**ZMO0265 Uncharacterized protein in Zymomonas mobilis**

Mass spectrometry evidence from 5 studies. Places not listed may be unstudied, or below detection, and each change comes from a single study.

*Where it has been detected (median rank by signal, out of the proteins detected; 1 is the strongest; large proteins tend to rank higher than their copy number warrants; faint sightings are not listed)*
  cultured cells  rank 840 of 1500 (2 studies, 820 to 860)

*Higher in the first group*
  anaerobic minimal-medium cultures of Zymomonas mobilis ZM4 grown on glucose; 6 h vs first sample during ammonium-limited shift to N2 fixation: 1.5× (n=3)
  Zymomonas mobilis ZM4 cultures grown anaerobically; 50% hydrolysate vs minimal medium: 1.9× (n=3)
  Zymomonas mobilis ZM4 cultures grown anaerobically; 100% hydrolysate vs minimal medium: 3.9× (n=3)
  Zymomonas mobilis ZM4 cultures grown anaerobically; 0.15 M isobutanol vs untreated minimal medium: 1.7× (n=4)

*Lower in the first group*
  extracellular fraction (culture supernatant) of Zymomonas mobilis ZM4 expressing Caulobacter crescentus glycosyl hydrolase GH3; cellobiose-adapted growth vs glucose growth: 4.8× (n=3)
  extracellular fraction (culture supernatant) of Zymomonas mobilis ZM4 expressing Caulobacter crescentus glycosyl hydrolase GH3; sucrose-adapted growth vs glucose growth: 2.4× (n=3)
  Zymomonas mobilis ZM4 cells grown in minimal medium with glucose vs Zymomonas mobilis ZM4 cells grown in rich medium with glucose; minimal vs rich medium, anaerobic, growth phase: 2.2× (n=3)
  Zymomonas mobilis ZM4 cells grown in minimal medium with glucose vs Zymomonas mobilis ZM4 cells grown in rich medium with glucose; minimal vs rich medium, anaerobic, stationary phase: 4.3× (n=3)